Plasmodium falciparum PF3D7_1102600 (Pv-fam-d protein) [Q8IIX4]

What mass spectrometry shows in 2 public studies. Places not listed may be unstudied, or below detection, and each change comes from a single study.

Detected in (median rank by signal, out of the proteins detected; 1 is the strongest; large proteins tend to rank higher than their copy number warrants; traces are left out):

* gametocytes; #870 of 4300 (1 study)
* cultured cells; #870 of 4100 (1 study)
* stage V gametocytes; #1500 of 2300 (1 study)